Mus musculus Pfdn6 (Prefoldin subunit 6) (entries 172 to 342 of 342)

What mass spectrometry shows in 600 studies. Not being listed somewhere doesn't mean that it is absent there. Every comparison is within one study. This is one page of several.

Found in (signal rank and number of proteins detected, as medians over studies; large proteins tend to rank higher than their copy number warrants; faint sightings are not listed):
late 1-cell embryo	no. 1900 of 5200 (2 studies, 1100 to 2600)
striatum	no. 2000 of 6100 (6 studies, 990 to 2300)
left ventricle	no. 1800 of 4900 (2 studies)
thalamus	no. 2500 of 8800 (1 study)
retina	no. 1800 of 4500 (7 studies, 850 to 3900)
motor cortex	no. 1200 of 2100 (1 study)
preosteoclasts	no. 2000 of 5600 (1 study)
J774A.1 cells	no. 2000 of 5900 (1 study)
corpus callosum	no. 1900 of 5100 (2 studies, 1500 to 2300)
cortical cultures (Mus musculus with Human alphaherpesvirus 1)	no. 1700 of 4100 (1 study)
fetal liver HSPCs	no. 1600 of 3800 (1 study)
cerebrospinal fluid	no. 1300 of 2200 (1 study)
forebrain	no. 2300 of 7600 (1 study)
cortical GFP-negative cells	no. 1700 of 3900 (2 studies, 1500 to 1900)
prostate	no. 1500 of 3100 (2 studies, 1400 to 1600)
fibroblasts	no. 2200 of 6400 (2 studies, 2000 to 2300)
KPK cells	no. 1600 of 3700 (1 study)
cortical neurons (Mus musculus with West Nile virus)	no. 1900 of 4800 (1 study)
pericytes	no. 1900 of 5000 (1 study)
immortalized macrophages	no. 1600 of 3400 (2 studies, 840 to 2400)
jejunum	no. 2100 of 5400 (3 studies, 1700 to 2300)
bone marrow pro/pre-B cells	no. 1800 of 4200 (1 study)
glomerulus	no. 2200 of 6200 (4 studies, 780 to 3200)
tail tendon	no. 1400 of 2300 (1 study)
MPC3 cells	no. 1400 of 2500 (1 study)
primary myoblasts	no. 2000 of 5000 (2 studies, 1400 to 2600)
mIMCD-3 cells	no. 2000 of 5100 (2 studies, 1800 to 2200)
Purkinje cells	no. 1500 of 2600 (1 study)
primary neurons	no. 2700 of 9200 (1 study)
mixed forebrain culture	no. 1700 of 3300 (1 study)
right atrium	no. 2200 of 5500 (1 study)
bone marrow-derived macrophages (Mus musculus with Mycobacterium avium)	no. 1400 of 2100 (1 study)
gonadal white adipocytes	no. 2600 of 7600 (1 study)
pancreatic beta cells	no. 1500 of 2700 (2 studies, 230 to 2900)
kidney	no. 2300 of 6000 (13 studies, middle half 1800 to 2800)
kidney medullary cells	no. 1900 of 4200 (1 study)
Th17 cells	no. 2000 of 4600 (2 studies, 1500 to 2500)
synovial fluid cells	no. 1700 of 3100 (1 study)
lung neutrophils	no. 1900 of 3800 (1 study)
left atrium	no. 2200 of 5500 (1 study)
CT26 cells	no. 1400 of 2100 (1 study)
TtT/GF cells	no. 1300 of 2000 (1 study)
leukemia stem cells	no. 2400 of 6100 (2 studies, 2200 to 2500)
aorta	no. 1900 of 4000 (4 studies, 1300 to 2500)
reprogrammed hepatocytes	no. 1900 of 3800 (1 study)
Hoxb8-FL cells	no. 1600 of 2600 (1 study)
B cells	no. 2400 of 6000 (3 studies, 990 to 3400)
stomach	no. 2700 of 7700 (3 studies, 1900 to 4500)
Th2 cells	no. 2700 of 7200 (2 studies, 2300 to 3000)
naive CD4+ T cells	no. 1700 of 3100 (1 study)
peripheral nerve	no. 1700 of 2900 (1 study)
hepatocytes	no. 2300 of 5300 (4 studies, 420 to 3800)
liver	no. 2300 of 5300 (58 studies, middle half 1700 to 2800)
alveolar type 2 cells	no. 2000 of 3700 (1 study)
kidney tubules	no. 2500 of 6100 (2 studies, 2500 to 2600)
brain endothelial cells	no. 2400 of 5500 (3 studies, 2200 to 2900)
Y1 cells	no. 1900 of 3400 (1 study)
brown adipose tissue	no. 2500 of 5600 (6 studies, 1400 to 4500)
marginal zone B cells	no. 2300 of 4900 (1 study)
splenic marginal zone B cells	no. 2300 of 4900 (1 study)
tendon	no. 2000 of 3600 (1 study)
osteoclasts	no. 2000 of 3400 (1 study)
kidney glomerulus	no. 3200 of 8800 (1 study)
MIN6 cells	no. 2600 of 5600 (2 studies, 2000 to 3100)
diaphragm	no. 2700 of 6100 (1 study)
cecum	no. 2300 of 4200 (1 study)
back skin	no. 2200 of 3600 (1 study)
subcutaneous white adipose tissue	no. 2800 of 6100 (3 studies, 1900 to 3800)
ML-1 cells	no. 3100 of 7000 (1 study)
KP-1 cells	no. 2200 of 3600 (1 study)
colon epithelial cells	no. 3100 of 6800 (3 studies, 1300 to 3800)
heart infarct border zone	no. 2000 of 2900 (1 study)
brainstem	no. 2200 of 3300 (1 study)
LM3 cells	no. 2900 of 5800 (1 study)
circle of Willis	no. 2400 of 4000 (1 study)
bone marrow monocytes	no. 2500 of 4100 (1 study)
C2C12 cells	no. 3300 of 7200 (1 study)
muscle stem cells	no. 3000 of 5900 (2 studies, 1900 to 4200)
retinal progenitor cells	no. 2700 of 4700 (1 study)
inhibitory forebrain neurons	no. 2400 of 3800 (1 study)
intestinal epithelial cells	no. 3400 of 7300 (1 study)
CLU177 cells	no. 2700 of 4100 (1 study)
blood basophils	no. 2500 of 3700 (1 study)
T-cell blasts	no. 2900 of 4100 (1 study)
visceral adipose tissue	no. 3600 of 6400 (2 studies, 2500 to 4700)
dorsal root ganglion	no. 4100 of 7900 (3 studies, 1100 to 4200)
MH22a cells	no. 3800 of 6300 (1 study)
large intestine	no. 4200 of 7300 (1 study)
MEF cells	no. 3500 of 5100 (1 study)
hippocampal graft (Homo sapiens with Mus musculus)	no. 4300 of 7600 (1 study)
distal colon	no. 3800 of 6000 (1 study)
glomeruli	no. 4900 of 9700 (1 study)
proximal colon	no. 3900 of 5900 (1 study)
gonadal adipose tissue	no. 4100 of 6400 (1 study)
ileum	no. 4100 of 6100 (1 study)
subcutaneous adipose tissue	no. 5000 of 8700 (1 study)
spinal cord macrophages	no. 4900 of 8400 (1 study)
IMG microglial cells	no. 5400 of 8100 (1 study)

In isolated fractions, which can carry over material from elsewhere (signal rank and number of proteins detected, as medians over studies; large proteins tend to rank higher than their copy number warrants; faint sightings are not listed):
mesothelial cells, cytosol	no. 310 of 4200 (1 study)
stem cells, chromatin	no. 480 of 4300 (1 study)
cortical neuron neurites, neurites	no. 530 of 4500 (1 study)
small intestinal epithelial cells, cytosol	no. 610 of 4900 (1 study)
cancer-associated fibroblasts, culture medium	no. 500 of 3400 (1 study)
cortical neuron soma, soma	no. 670 of 5800 (1 study)
iKras PDAC cells, OOPS organic phase	no. 500 of 2600 (1 study)
bone marrow, cytoplasm	no. 940 of 7300 (1 study)
hepatic stellate cells, cytosol	no. 630 of 3100 (1 study)
bone marrow neutrophils, neutrophil extracellular traps (Mus musculus with SFTS virus)	no. 800 of 4200 (1 study)
bone marrow neutrophils, neutrophil extracellular traps	no. 860 of 4600 (1 study)
cortical neurons, membranes	no. 580 of 2100 (1 study)
E0771 LM2 cells, plasma membrane	no. 790 of 3300 (1 study)
kidney, nuclear extract	no. 1300 of 7200 (1 study)
astrocytes, culture medium	no. 920 of 3400 (1 study)
embryonic stem cells, cytosol	no. 950 of 3300 (1 study)
embryonic stem cells, chromatin	no. 1800 of 7900 (1 study)
lung, nuclear extract	no. 1700 of 7400 (1 study)
mesothelial cells, membranes	no. 1600 of 6000 (1 study)
gonadal white adipocytes, culture medium	no. 1800 of 6900 (1 study)
striatum, synaptosomes	no. 2300 of 7800 (1 study)

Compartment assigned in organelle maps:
cytoplasm	liver

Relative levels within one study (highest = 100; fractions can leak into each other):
skeletal muscle 100, muscle-tendon junction 65, tendon 27
brain 100, kidney 64, liver 48
fractions of neural stem cells: cytosol 100, whole 62, nucleus 7
fractions of 4T1 cells: large extracellular vesicles 100, 2800 g pellet 77, blebbisomes 56, small extracellular vesicles 28, down to motile vesicles 14

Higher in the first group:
secreted proteins in concentrated culture supernatant of mouse 9091 pancreatic cancer cells | trametinib plus nintedanib (3 days) vs untreated | 1.5x (n=3)
primary B cells from mouse lymph nodes | activated vs naive | 2.8x (n=3)
B cells purified from lymph nodes of adult C57BL/6 mice | anti-IgM (40 h) vs naive | 1.8x (n=3)
B cells purified from lymph nodes of adult C57BL/6 mice | anti-IgM + anti-CD40 (40 h) vs naive | 1.9x (n=3)
B cells purified from lymph nodes of adult C57BL/6 mice | anti-IgM + anti-CD40 + IL-4 (40 h) vs naive | 1.6x (n=3)
cochleae of male BALB/c mice vs cochleae of adult male BALB/c mice | neonatal vs normal-hearing adult | 2.7x (n=3)
decellularized extracellular matrix of colon from mice | DSS colitis day 10 vs healthy | 2.2x (n=5)
epididymal visceral white adipose tissue of mice | 8 weeks high-fat diet vs 8 weeks regular chow | 2.4x (n=5)
epididymal visceral white adipose tissue of mice | 4 weeks high-fat diet then 4 weeks chow vs 8 weeks regular chow | 2.3x (n=5)
medium conditioned for 24 h by gonadal white adipose tissue adipocytes from high-fat-diet-fed mice | medium from Atg7 knockout adipocytes vs medium from wild type adipocytes, both on high-fat diet | 1.8x (n=4)
heart tissue of mice | heterozygous Chchd10 mutant knock-in vs wild type | 1.4x (n=4)
intestinal epithelial cells isolated from the colon of mice | wild-type Citrobacter rodentium infection vs uninfected | 1.4x (n=2)
livers of adult female mice after 24 h fasting | hepatocyte Tsc1 knockout with RagA GTP vs wild type | 1.4x (n=4)
cultured primary mouse mast cells | IL-4 vs untreated | 1.6x (n=4)
cultured primary mouse mast cells | IL-4 and IL-33 vs untreated | 1.7x (n=4)
mouse NIH-3T3 fibroblasts | valinomycin vs vehicle | 1.6x (n=3)

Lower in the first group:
splenic follicular B cells from mice, sorted and activated in culture with anti-IgM and IL-4 for 24 h | Myc knockout vs control | 1.8x (n=3)
B cells purified from lymph nodes of adult C57BL/6 mice | anti-CD40 (40 h) vs naive | 3.9x (n=3)
blastocysts from C57BL/6J female x PWK/PhJ male mice, cultured in vitro from 8-cell embryos vs full-grown oocytes of C57BL/6J female mice | blastocyst vs full-grown oocyte | 1.7x (n=2)
membrane fraction of bone marrow cells from INR leukemic mice co-cultured with bone marrow endothelial cells | Compound 27 Elovl1 inhibitor (7 days) vs vehicle | 2x (n=3)
brain of C57BL/6J mice | 4 weeks vs 1 week of age | 1.6x (n=9)
primary CD4+ T cells from mice transduced with a Foxk1 vector vs primary CD4+ T cells from mice transduced with an empty vector | FOXK1 overexpression vs empty vector, both activated with CD3/CD28 for 48 h | 1.6x (n=4)
primary CD4+ T cells from mice transduced with an empty vector | CD3/CD28 activation for 48 h vs non-stimulated, empty vector | 1.9x (n=4)
EpCAM+ colonic epithelial cells sorted from distal colon of C57BL/6 mice | C. rodentium-attached vs non-attached cells, CRM12 infection at 6 dpi | 1.4x (n=3)
mouse EPP2 pancreatic cancer cells with doxycycline-induced Cas9 | Elp3 knockout vs control, both DMSO | 1.6x (n=5)
neutrophils differentiated from mouse Hoxb8 cells for 4 days vs mouse Hoxb8 cell-derived progenitors, before differentiation | day 4 neutrophils vs day 0 progenitors, control cells | 1.7x (n=3)
mouse embryonic fibroblast (MEF) cells | osmotic stress (sucrose 450 mosm/L, 24 h) vs control medium, both Bpgm knockdown | 1.8x (n=5)
primary hepatocytes isolated from liver of adult male C57BL/6NTac mice and 2D-cultured vs liver of adult male C57BL/6NTac mice | 24 h 2D culture of primary hepatocytes vs whole liver | 2.8x (n=8)

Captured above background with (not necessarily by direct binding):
affinity pull-downs from cultured mouse cells | wild-type bait pull-down vs control pull-down | 5.3x (n=3)
affinity pull-downs from cultured mouse cells | TUBA4A pull-down vs GFP alone | 390x (n=8)
immunoprecipitates from mouse DPY30-mAID embryonic stem cells | anti-RNAPII pull-down vs IgG control, DMSO-treated cells | 11x (n=3)
immunoprecipitates from mouse DPY30-mAID embryonic stem cells | anti-RNAPII pull-down vs IgG control, auxin-treated cells (8 h) | 12x (n=3)
streptavidin pull-downs of TurboID-biotinylated proteins from mouse N2a neuroblastoma cells stably expressing TurboID, labelled with 50 µM biotin for 30 min | BIN1 isoform 1-TurboID vs cytosolic TurboID proximity labeling | 4x (n=3)

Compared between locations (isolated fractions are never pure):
extracellular vesicles from mouse 4T1 breast cancer cells | MoVes vs large EVs | 6.5x lower (n=3)
Mus musculus | brain capillary fraction vs whole brain lysate | 3.5x lower (n=4)
Mus musculus | isolated brain endothelial cells vs full brain tissue | 2.2x lower (n=4)
Mus musculus | GFP-positive interneurons vs GFP-negative cells, both from sham mice | 2.1x higher (n=6)
Mus musculus | dorsal spinal cord vs dorsal root ganglia | 3.5x lower (n=6)
Mus musculus | kidney vs brain | 1.6x lower (n=2)
Mus musculus nuclear extract | kidney vs liver, ZT4 | 2.4x higher (n=3)
Mus musculus nuclear extract | kidney vs liver, ZT7 | 1.9x higher (n=3)
Mus musculus | liver vs brain | 2.1x lower (n=2)
Mus musculus nuclear extract | lung vs liver, ZT7 | 1.7x higher (n=3)
mouse neural stem cells | nucleus vs whole cell input | 7.4x lower (n=4)
mouse neural stem cells | nucleus vs cytosol | 13x lower (n=4)
soleus muscle of mice, dissected into parts | tendon vs central muscle | 4.1x lower (n=4)

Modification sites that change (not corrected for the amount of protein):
Y82 phosphotyrosine (Q03958): mouse NMuMG mammary epithelial cells stably expressing the indicated construct | Fgfr2 lacking exon 18 vs full-length Fgfr2 | 2.5x higher (n=3)